**Drosophila melanogaster Vha100-1 – V-type proton ATPase subunit a [Q9XZ10]**

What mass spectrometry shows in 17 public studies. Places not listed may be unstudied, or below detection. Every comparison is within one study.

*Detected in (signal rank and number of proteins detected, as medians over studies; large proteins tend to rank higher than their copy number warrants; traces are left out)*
- head  #310 of 5300 (3 studies, 33 to 320)
- S2R+ cells  #320 of 4200 (1 study)
- prepupa  #700 of 6900 (1 study)
- male accessory gland  #380 of 1500 (1 study)
- trachea  #330 of 700 (1 study)
- whole body  #1100 of 4900 (2 studies, 950 to 1300)
- larva  #1200 of 5100 (2 studies, 850 to 1600)
- female reproductive tract  #720 of 1700 (1 study)
- flight muscle  #850 of 2200 (1 study)
- testis  #1400 of 5700 (1 study)
- midgut  #940 of 1900 (2 studies, 660 to 1200)

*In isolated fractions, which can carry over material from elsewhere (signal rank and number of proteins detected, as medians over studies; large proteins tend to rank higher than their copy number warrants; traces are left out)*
- S2 cells, lipid droplets  #250 of 4100 (1 study)
- Kc167 cells, nucleus  #400 of 3600 (1 study)
- L2-4 cells, membranes  #920 of 3900 (1 study)

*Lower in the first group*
- dissected guts of adult female Drosophila melanogaster; P. entomophila infection (16 h) vs uninfected: 1.7x (n=5)

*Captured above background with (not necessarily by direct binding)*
- streptavidin pull-downs of biotinylated proteins from flies with pan-neuronal expression of TurboID-Rab2; active TurboID-Rab2 Q65L vs inactive TurboID-Rab2 S20N: 2.9x (n=4)